## Proteome of patient-derived human glioblastoma cell lines carrying an empty vector (1 to 255 of 4080)

Three human glioblastoma cell lines (IDH wild-type), each derived from a different patient, were grown as neurospheres in serum-free stem-cell medium with EGF and FGF. They carried an empty lentiviral vector and served as controls for CHI3L1 overexpression. Whole-cell lysates were digested and measured by label-free mass spectrometry.

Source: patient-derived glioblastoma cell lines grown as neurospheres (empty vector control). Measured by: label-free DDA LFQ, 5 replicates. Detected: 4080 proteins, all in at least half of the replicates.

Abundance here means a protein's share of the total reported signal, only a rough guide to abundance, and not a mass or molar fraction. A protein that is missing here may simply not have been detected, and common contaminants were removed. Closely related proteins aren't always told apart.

H2BC4/H2BC12/H2BC12L/… (Histone H2B type 1-C/E/F/G/I); 2.8%
H2AX/H2AC1 (Histone H2AX); 2.2%
ACTB (Actin, cytoplasmic 1); 1.8%
HMGB1 (High mobility group protein B1); 1.6%
PPIA (Peptidyl-prolyl cis-trans isomerase A); 1.4%
H3C1/H3-5 (Histone H3.1); 1.3%
EEF1A1/EEF1A1P5 (Elongation factor 1-alpha 1); 0.85%
H4C1 (Histone H4); 0.83%
GAPDH (Glyceraldehyde-3-phosphate dehydrogenase); 0.81%
TUBA1B (Tubulin alpha-1B chain); 0.81%
TUBB4B (Tubulin beta-4B chain); 0.78%
CKB (Creatine kinase B-type); 0.76%
TPI1 (Triosephosphate isomerase); 0.75%
VIM (Vimentin); 0.69%
MDH2 (Malate dehydrogenase, mitochondrial); 0.66%
TUBA1A/TUBA3D/TUBA3C (Tubulin alpha-1A chain); 0.6%
TUBB2B (Tubulin beta-2B chain); 0.59%
PKM (Pyruvate kinase PKM); 0.59%
H1-3 (Histone H1.3); 0.55%
HNRNPA2B1 (Heterogeneous nuclear ribonucleoproteins A2/B1); 0.53%
HNRNPA1/HNRNPA1L3 (Heterogeneous nuclear ribonucleoprotein A1); 0.48%
S100A6 (Protein S100-A6); 0.48%
HSPB1 (Heat shock protein beta-1); 0.44%
PGK1 (Phosphoglycerate kinase 1); 0.43%
HSPA8 (Heat shock cognate 71 kDa protein); 0.42%
HSP90AA1 (Heat shock protein HSP 90-alpha); 0.42%
HSPE1 (10 kDa heat shock protein, mitochondrial); 0.39%
H1-5 (Histone H1.5); 0.39%
FABP7 (Fatty acid-binding protein, brain); 0.35%
PRDX1 (Peroxiredoxin-1); 0.35%
ENO1 (Alpha-enolase); 0.35%
LGALS3 (Galectin-3); 0.35%
LDHA (L-lactate dehydrogenase A chain); 0.34%
TKT (Transketolase); 0.33%
NPM1 (Nucleophosmin); 0.33%
YWHAZ (14-3-3 protein zeta/delta); 0.33%
ALDOA (Fructose-bisphosphate aldolase A); 0.31%
RPS27A/UBB/UBC (Ubiquitin-ribosomal protein eS31 fusion protein); 0.3%
CALR (Calreticulin); 0.3%
FSCN1 (Fascin); 0.28%
ATP5F1B (ATP synthase F(1) complex subunit beta, mitochondrial); 0.27%
ATP5F1A (ATP synthase F(1) complex subunit alpha, mitochondrial); 0.26%
ANXA5 (Annexin A5); 0.25%
HSP90AB1 (Heat shock protein HSP 90-beta); 0.25%
PRDX2 (Peroxiredoxin-2); 0.24%
H2AZ2/H2AZ1 (Histone H2A.V); 0.23%
HSPA5 (Endoplasmic reticulum chaperone BiP); 0.22%
HSPD1 (60 kDa heat shock protein, mitochondrial); 0.22%
HNRNPU (Heterogeneous nuclear ribonucleoprotein U); 0.22%
SFN (14-3-3 protein sigma); 0.22%
NME2 (Nucleoside diphosphate kinase B); 0.22%
HNRNPK (Heterogeneous nuclear ribonucleoprotein K); 0.22%
CFL1 (Cofilin-1); 0.21%
MYH9 (Myosin-9); 0.21%
SLC25A5 (ADP/ATP translocase 2); 0.21%
HSP90B1 (Endoplasmin); 0.2%
PGAM1 (Phosphoglycerate mutase 1); 0.2%
ACTR1A (Alpha-centractin); 0.2%
PTMS (Parathymosin); 0.2%
SLC25A3 (Solute carrier family 25 member 3); 0.2%
RAN (GTP-binding nuclear protein Ran); 0.2%
TPM4 (Tropomyosin alpha-4 chain); 0.19%
GPI (Glucose-6-phosphate isomerase); 0.19%
HNRNPD (Heterogeneous nuclear ribonucleoprotein D0); 0.18%
PDIA3 (Protein disulfide-isomerase A3); 0.18%
PEBP1 (Phosphatidylethanolamine-binding protein 1); 0.18%
LGALS1 (Galectin-1); 0.18%
TUFM (Elongation factor Tu, mitochondrial); 0.18%
NCL (Nucleolin); 0.18%
LMNA (Prelamin-A/C); 0.18%
DLST (Dihydrolipoyllysine-residue succinyltransferase component of 2-oxoglutarate dehydrogenase complex, mitochondrial); 0.18%
CALU (Calumenin); 0.17%
SLC25A6 (ADP/ATP translocase 3); 0.17%
HSPA9 (Stress-70 protein, mitochondrial); 0.17%
SRI (Sorcin); 0.17%
PFN1 (Profilin-1); 0.17%
PPIB (Peptidyl-prolyl cis-trans isomerase B); 0.16%
EIF5A/EIF5AL1 (Eukaryotic translation initiation factor 5A-1); 0.16%
PDIA4 (Protein disulfide-isomerase A4); 0.16%
PGAP1 (GPI inositol-deacylase); 0.15%
GAP43 (Neuromodulin); 0.15%
PHB1 (Prohibitin 1); 0.15%
HNRNPH1 (Heterogeneous nuclear ribonucleoprotein H); 0.15%
DPYSL2 (Dihydropyrimidinase-related protein 2); 0.15%
SRSF3 (Serine/arginine-rich splicing factor 3); 0.15%
MARCKS (Myristoylated alanine-rich C-kinase substrate); 0.15%
DHX9 (ATP-dependent RNA helicase A); 0.15%
YWHAE (14-3-3 protein epsilon); 0.15%
GOT2 (Aspartate aminotransferase, mitochondrial); 0.15%
EEF2 (Elongation factor 2); 0.15%
LDHB (L-lactate dehydrogenase B chain); 0.15%
HNRNPR (Heterogeneous nuclear ribonucleoprotein R); 0.14%
CANX (Calnexin); 0.14%
SLC12A2 (Solute carrier family 12 member 2); 0.14%
RPLP2 (Large ribosomal subunit protein P2); 0.14%
SHMT2 (Serine hydroxymethyltransferase, mitochondrial); 0.14%
PEPD (Xaa-Pro dipeptidase); 0.14%
DDX39B (Spliceosome RNA helicase DDX39B); 0.14%
NES (Nestin); 0.14%
STMN1 (Stathmin); 0.14%
IPO7 (Importin-7); 0.14%
HNRNPA3 (Heterogeneous nuclear ribonucleoprotein A3); 0.14%
CPVL (Probable serine carboxypeptidase CPVL); 0.14%, found in 4 of 5
SFPQ (Splicing factor, proline- and glutamine-rich); 0.13%
MSN (Moesin); 0.13%
YWHAQ (14-3-3 protein theta); 0.13%
TUBB (Tubulin beta chain); 0.13%
PTBP1 (Polypyrimidine tract-binding protein 1); 0.13%
RPS15A (Small ribosomal subunit protein uS8); 0.13%
ATAD3A (ATPase family AAA domain-containing protein 3A); 0.13%
RMC1 (Regulator of MON1-CCZ1 complex); 0.13%
PTGES3 (Prostaglandin E synthase 3); 0.13%
CCT2 (T-complex protein 1 subunit beta); 0.13%
MANBA (Beta-mannosidase); 0.13%, found in 4 of 5
TPM3 (Tropomyosin alpha-3 chain); 0.13%
PRDX6 (Peroxiredoxin-6); 0.13%
ALYREF (THO complex subunit 4); 0.13%
NONO (Non-POU domain-containing octamer-binding protein); 0.12%
ATP5F1D (ATP synthase F(1) complex subunit delta, mitochondrial); 0.12%
CYCS (Cytochrome c); 0.12%
DBI (Acyl-CoA-binding protein); 0.12%
YWHAB (14-3-3 protein beta/alpha); 0.12%
EIF4A2 (Eukaryotic initiation factor 4A-II); 0.12%
RPL5 (Large ribosomal subunit protein uL18); 0.12%
RPS12 (Small ribosomal subunit protein eS12); 0.12%
GANAB (Neutral alpha-glucosidase AB); 0.12%
ST13/ST13P5/ST13P4 (Hsc70-interacting protein); 0.12%
HECTD1 (E3 ubiquitin-protein ligase HECTD1); 0.12%
ACTN4 (Alpha-actinin-4); 0.12%
TUBB3 (Tubulin beta-3 chain); 0.12%
YWHAG (14-3-3 protein gamma); 0.12%
PHB2 (Prohibitin-2); 0.12%
GDI1 (Rab GDP dissociation inhibitor alpha); 0.12%
SET (Protein SET); 0.12%
GDI2 (Rab GDP dissociation inhibitor beta); 0.11%
S100A4 (Protein S100-A4); 0.11%, found in 4 of 5
HDGF (Hepatoma-derived growth factor); 0.11%
PARK7 (Parkinson disease protein 7); 0.11%
XRCC5 (X-ray repair cross-complementing protein 5); 0.11%
TMX1 (Thioredoxin-related transmembrane protein 1); 0.11%
SERPINH1 (Serpin H1); 0.11%
RPS11 (Small ribosomal subunit protein uS17); 0.11%
HMGB2 (High mobility group protein B2); 0.11%
UCHL1 (Ubiquitin carboxyl-terminal hydrolase isozyme L1); 0.11%
MACROH2A1 (Core histone macro-H2A.1); 0.11%
HNRNPC (Heterogeneous nuclear ribonucleoproteins C1/C2); 0.11%
ACO2 (Aconitate hydratase, mitochondrial); 0.11%
PHGDH (D-3-phosphoglycerate dehydrogenase); 0.11%
RPS18 (Small ribosomal subunit protein uS13); 0.1%
FUS (RNA-binding protein FUS); 0.1%
HINT1 (Adenosine 5'-monophosphoramidase HINT1); 0.1%
VDAC2 (Non-selective voltage-gated ion channel VDAC2); 0.1%
GFAP (Glial fibrillary acidic protein); 0.1%
TBCA (Tubulin-specific chaperone A); 0.1%
FLNA (Filamin-A); 0.1%
ILF2 (Interleukin enhancer-binding factor 2); 0.1%
COMT (Catechol O-methyltransferase); 0.1%
EEF1G (Elongation factor 1-gamma); 0.1%
CLTC (Clathrin heavy chain 1); 0.099%
XRCC6 (X-ray repair cross-complementing protein 6); 0.099%
H1-0 (Histone H1.0); 0.098%
ANP32A (Acidic leucine-rich nuclear phosphoprotein 32 family member A); 0.098%
PA2G4 (Proliferation-associated protein 2G4); 0.096%
AKR1B1 (Aldo-keto reductase family 1 member B1); 0.096%
VDAC1 (Non-selective voltage-gated ion channel VDAC1); 0.096%
LMNB1 (Lamin-B1); 0.096%
ARHGDIA (Rho GDP-dissociation inhibitor 1); 0.096%
TRIM28 (Transcription intermediary factor 1-beta); 0.096%
PRKCSH (Glucosidase 2 subunit beta); 0.095%
ATP1A1 (Sodium/potassium-transporting ATPase subunit alpha-1); 0.095%
RPS8 (Small ribosomal subunit protein eS8); 0.095%
P4HB (Protein disulfide-isomerase); 0.094%
RPLP1 (Large ribosomal subunit protein P1); 0.093%
CBR1 (Carbonyl reductase [NADPH] 1); 0.093%
PCNA (Proliferating cell nuclear antigen); 0.093%
SNRPD3 (Small nuclear ribonucleoprotein Sm D3); 0.093%
PTMA (Prothymosin alpha); 0.093%
HNRNPM (Heterogeneous nuclear ribonucleoprotein M); 0.092%
RPSA (Small ribosomal subunit protein uS2); 0.091%
STIP1 (Stress-induced-phosphoprotein 1); 0.09%
CCT4 (T-complex protein 1 subunit delta); 0.09%
FH (Fumarate hydratase, mitochondrial); 0.089%
CLIC1 (Chloride intracellular channel protein 1); 0.089%
HNRNPL (Heterogeneous nuclear ribonucleoprotein L); 0.089%
RPL10A (Large ribosomal subunit protein uL1); 0.088%
RPS3A (Small ribosomal subunit protein eS1); 0.088%
MAGOH (Protein mago nashi homolog); 0.088%
SEPTIN2 (Septin-2); 0.087%
EEF1A2 (Elongation factor 1-alpha 2); 0.087%
CTNNB1 (Catenin beta-1); 0.087%
EEF1D (Elongation factor 1-delta); 0.087%
RPLP0/RPLP0P6 (Large ribosomal subunit protein uL10); 0.086%
LRPAP1 (Alpha-2-macroglobulin receptor-associated protein); 0.086%
RPL21 (Large ribosomal subunit protein eL21); 0.086%
RPS4X (Small ribosomal subunit protein eS4, X isoform); 0.086%
ILF3 (Interleukin enhancer-binding factor 3); 0.086%
PYGB (Glycogen phosphorylase, brain form); 0.084%
HSD17B10 (3-hydroxyacyl-CoA dehydrogenase type-2); 0.084%
PCBP2 (Poly(rC)-binding protein 2); 0.084%
PDIA6 (Protein disulfide-isomerase A6); 0.084%
SRSF7 (Serine/arginine-rich splicing factor 7); 0.084%
CCT7 (T-complex protein 1 subunit eta); 0.083%
IMMT (MICOS complex subunit MIC60); 0.083%
VCP (Transitional endoplasmic reticulum ATPase); 0.083%
YBX1 (Y-box-binding protein 1); 0.083%
PSMA1 (Proteasome subunit alpha type-1); 0.083%
UBE2N (Ubiquitin-conjugating enzyme E2 N); 0.083%
RHOA (Transforming protein RhoA); 0.083%
PCBP1 (Poly(rC)-binding protein 1); 0.082%
PSME1 (Proteasome activator complex subunit 1); 0.082%
CCT8 (T-complex protein 1 subunit theta); 0.082%
RPS10 (Small ribosomal subunit protein eS10); 0.082%
IDH2 (Isocitrate dehydrogenase [NADP], mitochondrial); 0.081%
CCT3 (T-complex protein 1 subunit gamma); 0.081%
TLN2 (Talin-2); 0.081%, found in 3 of 5
SSBP1 (Single-stranded DNA-binding protein, mitochondrial); 0.08%
RPL13 (Large ribosomal subunit protein eL13); 0.08%
SPPL2A (Signal peptide peptidase-like 2A); 0.08%
APEX1 (DNA repair nuclease/redox regulator APEX1); 0.08%
PARP1 (Poly [ADP-ribose] polymerase 1); 0.079%
MDH1 (Malate dehydrogenase, cytoplasmic); 0.079%
DDX17 (Probable ATP-dependent RNA helicase DDX17); 0.079%
GNB2 (Guanine nucleotide-binding protein G(I)/G(S)/G(T) subunit beta-2); 0.079%
IDH1 (Isocitrate dehydrogenase [NADP] cytoplasmic); 0.079%
DDAH1 (N(G),N(G)-dimethylarginine dimethylaminohydrolase 1); 0.079%
RACK1 (Small ribosomal subunit protein RACK1); 0.078%
SYNCRIP (Heterogeneous nuclear ribonucleoprotein Q); 0.077%
RPS25 (Small ribosomal subunit protein eS25); 0.077%
TXN (Thioredoxin); 0.077%
HNRNPAB (Heterogeneous nuclear ribonucleoprotein A/B); 0.077%
MATR3 (Matrin-3); 0.076%
DPYSL3 (Dihydropyrimidinase-related protein 3); 0.076%
SNRPB (Small nuclear ribonucleoprotein-associated proteins B and B'); 0.076%
RPS3 (Small ribosomal subunit protein uS3); 0.076%
RPL27A (Large ribosomal subunit protein uL15); 0.076%
HNRNPA0 (Heterogeneous nuclear ribonucleoprotein A0); 0.075%
RPL38 (Large ribosomal subunit protein eL38); 0.075%
GNAI2 (Guanine nucleotide-binding protein G(i) subunit alpha-2); 0.075%
SEPTIN7 (Septin-7); 0.074%
RAB6A (Ras-related protein Rab-6A); 0.074%
CS (Citrate synthase, mitochondrial); 0.074%
RPL7 (Large ribosomal subunit protein uL30); 0.074%
MAPRE1 (Microtubule-associated protein RP/EB family member 1); 0.074%
KHDRBS1 (KH domain-containing, RNA-binding, signal transduction-associated protein 1); 0.073%
CYB5R3 (NADH-cytochrome b5 reductase 3); 0.073%
PRCP (Lysosomal Pro-X carboxypeptidase); 0.073%
AHCY (Adenosylhomocysteinase); 0.073%
RPN1 (Dolichyl-diphosphooligosaccharide--protein glycosyltransferase subunit 1); 0.073%
WDR1 (WD repeat-containing protein 1); 0.072%
GSTP1 (Glutathione S-transferase P); 0.072%
RPS13 (Small ribosomal subunit protein uS15); 0.071%
RPL6 (Large ribosomal subunit protein eL6); 0.071%
SSB (Lupus La protein); 0.071%
TAGLN2 (Transgelin-2); 0.071%
ATP5PB (ATP synthase peripheral stalk subunit b, mitochondrial); 0.07%

Histones, cytoskeletal actin and tubulins, glycolytic enzymes and chaperones dominate the top of the list, as expected for proliferating cultured cells. The brain-type fatty acid-binding protein FABP7, a marker of radial glia and glioma stem-like cells, ranks among the most abundant proteins, as do vimentin and creatine kinase B. The list pools three genetically distinct patient-derived lines; the five samples are repeats of these three lines (two, one and two per line), not five independent tumours.